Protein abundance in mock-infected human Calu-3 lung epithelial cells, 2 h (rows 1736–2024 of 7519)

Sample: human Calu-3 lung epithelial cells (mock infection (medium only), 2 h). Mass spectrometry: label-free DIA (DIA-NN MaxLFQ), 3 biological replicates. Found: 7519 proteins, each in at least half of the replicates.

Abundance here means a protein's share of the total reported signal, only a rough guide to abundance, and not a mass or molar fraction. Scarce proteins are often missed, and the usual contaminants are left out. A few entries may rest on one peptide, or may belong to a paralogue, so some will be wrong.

Isochorismatase domain-containing protein 2 (ISOC2): 81 ppm; Histamine N-methyltransferase (HNMT): 81 ppm; V-type proton ATPase subunit S1 (ATP6AP1): 81 ppm; RNA-binding protein with multiple splicing (RBPMS): 80 ppm; Calmodulin-binding transcription activator 1 (CAMTA1): 80 ppm; Peripheral plasma membrane protein CASK (CASK): 80 ppm; L-xylulose reductase (DCXR): 80 ppm; LIM domain only protein 7 (LMO7): 80 ppm; Enhancer of mRNA-decapping protein 4 (EDC4): 80 ppm; ER membrane protein complex subunit 2 (EMC2): 80 ppm.
Ubiquitin-ribosomal protein eS31 fusion protein (RPS27A): 80 ppm; Ribosome biogenesis protein WDR12 (WDR12): 80 ppm; Nesprin-1 (SYNE1): 80 ppm; Beta-catenin-like protein 1 (CTNNBL1): 80 ppm; Fatty acid 2-hydroxylase (FA2H): 80 ppm; mRNA export factor RAE1 (RAE1): 80 ppm; RRP12-like protein (RRP12): 80 ppm; Protein sel-1 homolog 1 (SEL1L): 80 ppm; Pinin (PNN): 80 ppm; Poliovirus receptor (PVR): 80 ppm.
Cullin-4B (CUL4B): 80 ppm; Large ribosomal subunit protein mL39 (MRPL39): 80 ppm; N-alpha-acetyltransferase 15, NatA auxiliary subunit (NAA15): 80 ppm; Coxsackievirus and adenovirus receptor (CXADR): 80 ppm; Lipopolysaccharide-induced tumor necrosis factor-alpha factor (LITAF): 80 ppm; Protocadherin-1 (PCDH1): 79 ppm; Golgin subfamily A member 1 (GOLGA1): 79 ppm; U8 snoRNA-decapping enzyme (NUDT16): 79 ppm; Ribosomal protein eS27-like (RPS27L): 79 ppm; Xaa-Pro aminopeptidase 3 (XPNPEP3): 79 ppm.
Lysosomal protective protein (CTSA): 79 ppm; Scinderin (SCIN): 79 ppm; U5 small nuclear ribonucleoprotein TSSC4 (TSSC4): 79 ppm; Peptidyl-prolyl cis-trans isomerase H (PPIH): 79 ppm; Ribosomal RNA small subunit methyltransferase NEP1 (EMG1): 79 ppm; Protein transport protein Sec16A (SEC16A): 79 ppm; cAMP-dependent protein kinase type I-alpha regulatory subunit (PRKAR1A): 79 ppm; Acyl-CoA dehydrogenase C-4 to C-12 straight chain isoform 3 (ACADM): 79 ppm; COP9 signalosome complex subunit 8 (COPS8): 79 ppm; Melanoma-associated antigen D2 (MAGED2): 79 ppm.
HEAT repeat-containing protein 1 (HEATR1): 79 ppm; Teneurin-2 (TENM2): 79 ppm; RNA-binding protein 47 (RBM47): 79 ppm; Protein C-mannosyl-transferase DPY19L1 (DPY19L1): 78 ppm; Mucin-1 (MUC1): 78 ppm; Nck-associated protein 1 (NCKAP1): 78 ppm; SWI/SNF-related matrix-associated actin-dependent regulator of chromatin subfamily A member 5 (SMARCA5): 78 ppm; 1-acyl-sn-glycerol-3-phosphate acyltransferase epsilon (AGPAT5): 78 ppm; Large ribosomal subunit protein uL29m (MRPL47): 78 ppm; Metastasis-associated protein MTA2 (MTA2): 78 ppm.
Calcium/calmodulin-dependent protein kinase type II subunit delta (CAMK2D): 78 ppm; Microtubule-associated protein RP/EB family member 2 (MAPRE2): 78 ppm; Syntaxin-12 (STX12): 78 ppm; Thioredoxin reductase-like selenoprotein T (SELENOT): 78 ppm; Pre-B-cell leukemia transcription factor-interacting protein 1 (PBXIP1): 78 ppm; Ankyrin repeat domain-containing protein 22 (ANKRD22): 78 ppm; Dynactin subunit 3 (DCTN3): 77 ppm; DDRGK domain-containing protein 1 (DDRGK1): 77 ppm; Unconventional myosin-Ib (MYO1B): 77 ppm; Uncharacterized protein KIAA1671 (KIAA1671): 77 ppm.
Insulin-like growth factor-binding protein 3 (IGFBP3): 77 ppm; Inactive C-alpha-formylglycine-generating enzyme 2 (SUMF2): 77 ppm; Prefoldin subunit 4 (PFDN4): 77 ppm; Laminin subunit gamma-1 (LAMC1): 77 ppm; Mitochondrial import inner membrane translocase subunit TIM50 (TIMM50): 77 ppm; Tyrosine-protein phosphatase non-receptor type 11 (PTPN11): 77 ppm; Histone acetyltransferase type B catalytic subunit (HAT1): 77 ppm; Pre-mRNA 3'-end-processing factor FIP1 (FIP1L1): 77 ppm; Serine/threonine-protein phosphatase 5 (PPP5C): 77 ppm; Immunity-related GTPase family Q protein (IRGQ): 77 ppm.
WW domain-binding protein 2 (WBP2): 77 ppm; Rho guanine nucleotide exchange factor 1 (ARHGEF1): 77 ppm; AP-3 complex subunit delta-1 (AP3D1): 77 ppm; Myb-binding protein 1A (MYBBP1A): 77 ppm; Nuclear pore complex protein Nup205 (NUP205): 76 ppm; Uridine phosphorylase 1 (UPP1): 76 ppm; Hexokinase-2 (HK2): 76 ppm; Nuclear cap-binding protein subunit 2 (NCBP2): 76 ppm; Serine/arginine-rich splicing factor 5 (SRSF5): 76 ppm; Muscleblind-like protein 1 (MBNL1): 76 ppm.
Torsin-1A-interacting protein 2, isoform IFRG15 (TOR1AIP2): 76 ppm; DNA-directed RNA polymerase II subunit RPB1 (POLR2A): 76 ppm; Splicing factor 45 (RBM17): 76 ppm; NFU1 iron-sulfur cluster scaffold homolog, mitochondrial (NFU1): 76 ppm; Signal recognition particle 14 kDa protein (SRP14): 76 ppm; Cytochrome c oxidase subunit 7A2-like, mitochondrial (COX7A2L): 76 ppm; Exosome RNA helicase MTR4 (MTREX): 76 ppm; U4/U6 small nuclear ribonucleoprotein Prp3 (PRPF3): 76 ppm; Secretory carrier-associated membrane protein 4 (SCAMP4): 76 ppm; Methylosome protein WDR77 (WDR77): 76 ppm.
SWI/SNF complex subunit SMARCC1 (SMARCC1): 76 ppm; Dynamin-2 (DNM2): 75 ppm; Cysteine-rich protein 2 (CRIP2): 75 ppm; Pyruvate carboxylase, mitochondrial (PC): 75 ppm; Protein phosphatase 3 catalytic subunit alpha (PPP3CA): 75 ppm; Ras-related protein Rab-8A (RAB8A): 75 ppm; Interleukin-1 receptor accessory protein (IL1RAP): 75 ppm; Hydroxyacylglutathione hydrolase, mitochondrial (HAGH): 75 ppm; Inositol polyphosphate 4-phosphatase type II (INPP4B): 75 ppm; Nuclear mitotic apparatus protein 1 (NUMA1): 75 ppm.
V-type proton ATPase 116 kDa subunit a 1 (ATP6V0A1): 75 ppm; Mannose-1-phosphate guanylyltransferase regulatory subunit alpha (GMPPA): 75 ppm; Aldehyde dehydrogenase 1A1 (ALDH1A1): 75 ppm; Mitochondrial-processing peptidase subunit beta (PMPCB): 75 ppm; Dihydropteridine reductase (QDPR): 75 ppm; Small ribosomal subunit protein uS11m (MRPS11): 75 ppm; Protein POF1B (POF1B): 75 ppm; Peptidyl-prolyl cis-trans isomerase C (PPIC): 75 ppm; Proline-rich protein 15 (PRR15): 74 ppm; Tubulin-specific chaperone D (TBCD): 74 ppm.
Phosphoacetylglucosamine mutase (PGM3): 74 ppm; Sedoheptulokinase (SHPK): 74 ppm; Transducin beta-like protein 3 (TBL3): 74 ppm; Envoplakin (EVPL): 74 ppm; Interferon regulatory factor 3 (IRF3): 74 ppm; E3 ubiquitin-protein ligase RNF213 (RNF213): 74 ppm; PC4 and SFRS1-interacting protein (PSIP1): 74 ppm; EH domain-containing protein 2 (EHD2): 74 ppm; Triokinase/FMN cyclase (TKFC): 74 ppm; Cysteine and glycine-rich protein 1 (CSRP1): 74 ppm.
E3 ubiquitin-protein ligase SMURF1 (SMURF1): 74 ppm; Constitutive coactivator of PPAR-gamma-like protein 1 (FAM120A): 74 ppm; Protein mono-ADP-ribosyltransferase PARP4 (PARP4): 74 ppm; TBC1 domain family member 15 (TBC1D15): 74 ppm; 2-oxoisovalerate dehydrogenase subunit alpha, mitochondrial (BCKDHA): 74 ppm; Nuclear protein localization protein 4 homolog (NPLOC4): 74 ppm; Cation-independent mannose-6-phosphate receptor (IGF2R): 74 ppm; Activating molecule in BECN1-regulated autophagy protein 1 (AMBRA1): 74 ppm; RNA binding motif protein, X-linked-like-1 (RBMXL1): 73 ppm; Heme-binding protein 2 (HEBP2): 73 ppm.
Keratinocyte-associated transmembrane protein 2 (KCT2): 73 ppm; Casein kinase II subunit alpha' (CSNK2A2): 73 ppm; Beta-2-microglobulin (B2M): 73 ppm; Translocation protein SEC63 homolog (SEC63): 73 ppm; Large ribosomal subunit protein uL4m (MRPL4): 73 ppm; NADH dehydrogenase [ubiquinone] 1 beta subcomplex subunit 5, mitochondrial (NDUFB5): 73 ppm; Signal peptidase complex subunit 1 (SPCS1): 73 ppm; Gamma-soluble NSF attachment protein (NAPG): 73 ppm; All-trans-retinol 13,14-reductase (RETSAT): 73 ppm; Peroxisomal trans-2-enoyl-CoA reductase (PECR): 73 ppm.
BRCA2 and CDKN1A-interacting protein (BCCIP): 73 ppm; Glycine cleavage system H protein, mitochondrial (GCSH): 73 ppm; V-type proton ATPase subunit G 1 (ATP6V1G1): 73 ppm; U6 snRNA-associated Sm-like protein LSm4 (LSM4): 73 ppm; Sterile alpha motif domain-containing protein 9 (SAMD9): 73 ppm; HLA class II histocompatibility antigen, DQ beta 1 chain (HLA-DQB1): 73 ppm; Large ribosomal subunit protein uL22m (MRPL22): 73 ppm; Adrenodoxin, mitochondrial (FDX1): 72 ppm; Dynein axonemal heavy chain 2 (DNAH2): 72 ppm; Protein RER1 (RER1): 72 ppm.
Bifunctional 3'-phosphoadenosine 5'-phosphosulfate synthase 1 (PAPSS1): 72 ppm; RNA-binding motif, single-stranded-interacting protein 2 (RBMS2): 72 ppm; Small ribosomal subunit protein bS1m (MRPS28): 72 ppm; Serine/threonine-protein kinase Nek7 (NEK7): 72 ppm; Acyl-coenzyme A thioesterase 8 (ACOT8): 72 ppm; TM2 domain containing 1, isoform CRA_c (TM2D1): 72 ppm; Thrombospondin-1 (THBS1): 72 ppm; Oxysterol-binding protein-related protein 3 (OSBPL3): 72 ppm; Laminin subunit alpha-3 (LAMA3): 72 ppm; Guanine nucleotide-exchange factor SEC12 (PREB): 72 ppm.
Formin-binding protein 1-like (FNBP1L): 72 ppm; SWI/SNF complex subunit SMARCC2 (SMARCC2): 72 ppm; Plexin-B2 (PLXNB2): 72 ppm; Structural maintenance of chromosomes protein 2 (SMC2): 72 ppm; Procathepsin L (CTSL): 72 ppm; DnaJ homolog subfamily C member 3 (DNAJC3): 72 ppm; ATP-dependent RNA helicase DDX39A (DDX39A): 72 ppm; Nuclear pore membrane glycoprotein 210 (NUP210): 72 ppm; E3 SUMO-protein ligase RanBP2 (RANBP2): 72 ppm; NADH dehydrogenase [ubiquinone] 1 alpha subcomplex subunit 6 (NDUFA6): 71 ppm.
NudC domain-containing protein 3 (NUDCD3): 71 ppm; Ceroid-lipofuscinosis neuronal protein 6 (CLN6): 71 ppm; Diablo IAP-binding mitochondrial protein (DIABLO): 71 ppm; Zinc finger protein 638 (ZNF638): 71 ppm; Pre-mRNA-splicing factor 38B (PRPF38B): 71 ppm; Oxaloacetate tautomerase FAHD2A, mitochondrial (FAHD2A): 71 ppm; Peroxisomal acyl-coenzyme A oxidase 1 (ACOX1): 71 ppm; Cap-specific mRNA (nucleoside-2'-O-)-methyltransferase 1 (CMTR1): 71 ppm; Microtubule-associated protein 1B (MAP1B): 71 ppm; Golgin subfamily B member 1 (GOLGB1): 71 ppm.
RNA-binding protein 10 (RBM10): 71 ppm; E3 ubiquitin-protein ligase UBR4 (UBR4): 71 ppm; Cysteine-rich and transmembrane domain-containing protein 1 (CYSTM1): 71 ppm; Golgi apparatus protein 1 (GLG1): 71 ppm; CUGBP Elav-like family member 1 (CELF1): 71 ppm; Prostaglandin reductase 1 (PTGR1): 71 ppm; Interferon-inducible double-stranded RNA-dependent protein kinase activator A (PRKRA): 71 ppm; Peptidyl-prolyl cis-trans isomerase NIMA-interacting 1 (PIN1): 71 ppm; Zinc finger CCCH domain-containing protein 18 (ZC3H18): 71 ppm; U6 snRNA-associated Sm-like protein LSm7 (LSM7): 71 ppm.
Oxidized purine nucleoside triphosphate hydrolase (NUDT1): 70 ppm; Mediator of RNA polymerase II transcription subunit 15 (MED15): 70 ppm; COP9 signalosome complex subunit 3 (COPS3): 70 ppm; Complement decay-accelerating factor (CD55): 70 ppm; Stomatin (STOM): 70 ppm; Gamma-interferon-inducible protein 16 (IFI16): 70 ppm; Armadillo repeat-containing protein 6 (ARMC6): 70 ppm; Exportin-7 (XPO7): 70 ppm; Probable E3 ubiquitin-protein ligase HERC4 (HERC4): 70 ppm; NADH dehydrogenase [ubiquinone] flavoprotein 3, mitochondrial (NDUFV3): 70 ppm.
Bystin (BYSL): 70 ppm; Large ribosomal subunit protein mL55 (MRPL55): 70 ppm; 5'-nucleotidase domain-containing protein 1 (NT5DC1): 70 ppm; Extended synaptotagmin-2 (ESYT2): 70 ppm; NADH dehydrogenase [ubiquinone] 1 beta subcomplex subunit 3 (NDUFB3): 70 ppm; Carnitine O-palmitoyltransferase 2, mitochondrial (CPT2): 70 ppm; Four and a half LIM domains protein 2 (FHL2): 70 ppm; HEAT repeat-containing protein 3 (HEATR3): 70 ppm; Integrin-linked kinase-associated serine/threonine phosphatase 2C (ILKAP): 70 ppm; Inhibitor of nuclear factor kappa-B kinase-interacting protein (IKBIP): 69 ppm.
Sec1 family domain-containing protein 1 (SCFD1): 69 ppm; 26S proteasome non-ATPase regulatory subunit 5 (PSMD5): 69 ppm; FAST kinase domain-containing protein 4 (TBRG4): 69 ppm; Acyl-coenzyme A synthetase ACSM3, mitochondrial (ACSM3): 69 ppm; Cystic fibrosis transmembrane conductance regulator (CFTR): 69 ppm; Lysozyme C (LYZ): 69 ppm; Antigen peptide transporter 2 (TAP2): 69 ppm; Protein SCO1 homolog, mitochondrial (SCO1): 69 ppm; Adenylate cyclase type 7 (ADCY7): 69 ppm, detected in 2 of 3; Nucleolar complex protein 2 homolog (NOC2L): 69 ppm.
EKC/KEOPS complex subunit LAGE3 (LAGE3): 69 ppm; ADP/ATP translocase 1 (SLC25A4): 69 ppm; Lipopolysaccharide-responsive and beige-like anchor protein (LRBA): 69 ppm; Tropomyosin beta chain (TPM2): 69 ppm; CDK5 regulatory subunit-associated protein 3 (CDK5RAP3): 69 ppm; Lysine-specific histone demethylase 1A (KDM1A): 69 ppm; Argininosuccinate synthase (ASS1): 69 ppm; Protein jagunal homolog 1 (JAGN1): 69 ppm; Exocyst complex component 4 (EXOC4): 69 ppm; Egl nine homolog 1 (EGLN1): 69 ppm.
Corrinoid adenosyltransferase MMAB (MMAB): 69 ppm; Polymeric immunoglobulin receptor (PIGR): 69 ppm; Serine--tRNA ligase, mitochondrial (SARS2): 69 ppm; CD2 antigen cytoplasmic tail-binding protein 2 (CD2BP2): 69 ppm; Signal recognition particle subunit SRP72 (SRP72): 69 ppm; Methylmalonyl-CoA mutase, mitochondrial (MMUT): 69 ppm; Protein scribble homolog (SCRIB): 69 ppm; Thyroid receptor-interacting protein 11 (TRIP11): 69 ppm; Arginine and glutamate-rich protein 1 (ARGLU1): 69 ppm; Protein FAM107B (FAM107B): 69 ppm.
Vacuolar protein sorting-associated protein VTA1 homolog (VTA1): 69 ppm; Prenylcysteine oxidase 1-like (PCYOX1L): 69 ppm; NudC domain-containing protein 2 (NUDCD2): 68 ppm; Small ribosomal subunit protein mS26 (MRPS26): 68 ppm; Syntaxin-binding protein 2 (STXBP2): 68 ppm; Histone-binding protein RBBP4 (RBBP4): 68 ppm; Small ribosomal subunit protein uS7m (MRPS7): 68 ppm; NADH dehydrogenase [ubiquinone] 1 alpha subcomplex assembly factor 3 (NDUFAF3): 68 ppm; F-box-like/WD repeat-containing protein TBL1XR1 (TBL1XR1): 68 ppm; Coiled-coil domain-containing protein 134 (CCDC134): 68 ppm.
High mobility group nucleosome-binding domain-containing protein 5 (HMGN5): 68 ppm; Transmembrane emp24 domain-containing protein 3 (TMED3): 68 ppm; ADP-ribosylation factor-like protein 8B (ARL8B): 68 ppm; Interferon regulatory factor 2-binding protein 2 (IRF2BP2): 68 ppm; Protein YIPF3 (YIPF3): 68 ppm; Kunitz-type protease inhibitor 2 (SPINT2): 68 ppm; Neuroplastin (NPTN): 68 ppm; Small ribosomal subunit protein mS27 (MRPS27): 68 ppm; Septin-11 (SEPTIN11): 68 ppm; Protein enabled homolog (ENAH): 68 ppm.
Epithelial discoidin domain-containing receptor 1 (DDR1): 68 ppm; Nuclear pore complex protein Nup133 (NUP133): 68 ppm; NACHT, LRR and PYD domains-containing protein 2 (NLRP2): 68 ppm; DNA-directed RNA polymerase I subunit RPA1 (POLR1A): 68 ppm; Ribose-5-phosphate isomerase (RPIA): 68 ppm; Small ribosomal subunit protein uS3m (MRPS24): 68 ppm; RelA-associated inhibitor (PPP1R13L): 68 ppm; Tissue factor (F3): 68 ppm; EKC/KEOPS complex subunit TP53RK (TP53RK): 68 ppm; Apolipoprotein E (APOE): 68 ppm.
Methylsterol monooxygenase 1 (MSMO1): 68 ppm; Serine/threonine-protein phosphatase 2A 55 kDa regulatory subunit B alpha isoform (PPP2R2A): 68 ppm; Myosin-IIIb (MYO3B): 68 ppm; COP9 signalosome complex subunit 4 (COPS4): 68 ppm; Ubiquitin-like modifier-activating enzyme 6 (UBA6): 68 ppm; CCR4-NOT transcription complex subunit 3 (CNOT3): 67 ppm; NEDD8-activating enzyme E1 catalytic subunit (UBA3): 67 ppm; Sorting nexin-1 (SNX1): 67 ppm; KIF-binding protein (KIFBP): 67 ppm; Adenosine 5'-monophosphoramidase HINT2 (HINT2): 67 ppm.
Prolyl endopeptidase FAP (FAP): 67 ppm; Small ribosomal subunit protein uS5m (MRPS5): 67 ppm; Alpha-mannosidase 2 (MAN2A1): 67 ppm; WD repeat-containing protein 3 (WDR3): 67 ppm; Large ribosomal subunit protein uL18m (MRPL18): 67 ppm; Male-enhanced antigen 1 (MEA1): 67 ppm; E3 ubiquitin-protein ligase Midline-1 (MID1): 67 ppm; Mitochondrial import inner membrane translocase subunit TIM44 (TIMM44): 67 ppm; (3R)-3-hydroxyacyl-CoA dehydrogenase (HSD17B8): 67 ppm.